# Plasma oxylipins in venous blood of fetal sheep after chronic high-altitude hypoxia versus normoxia

Pregnant ewes were kept at a high-altitude station (3800 m) for more than 100 days to expose their fetuses to chronic hypoxia, and controls stayed at low altitude. Venous plasma from the fetuses was analysed with a targeted panel of oxylipins, the oxidised fatty acid mediators made from arachidonic, linoleic, EPA and DHA by cyclooxygenases, lipoxygenases, cytochrome P450 epoxygenases and non-enzymatic oxidation. Gestational hypoxia is a model for fetal growth restriction and is thought to involve oxidative stress and inflammation.

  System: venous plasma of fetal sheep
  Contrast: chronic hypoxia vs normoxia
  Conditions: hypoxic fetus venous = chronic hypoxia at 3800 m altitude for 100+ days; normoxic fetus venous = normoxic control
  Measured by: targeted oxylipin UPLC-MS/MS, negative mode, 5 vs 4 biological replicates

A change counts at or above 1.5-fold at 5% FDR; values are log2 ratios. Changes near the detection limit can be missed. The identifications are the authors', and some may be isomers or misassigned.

Of 49 compounds tested, none was higher and 1 lower in “hypoxic fetus venous” than in “normoxic fetus venous”.

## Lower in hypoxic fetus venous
14-HDoHE: -4.5, q=0.04.

14-HDoHE, a lipoxygenase product of DHA and the precursor of maresins, is lower after hypoxia. The hypoxic group also lived at a separate station, so differences in feed, which sets plasma omega-3 levels, may contribute alongside low oxygen.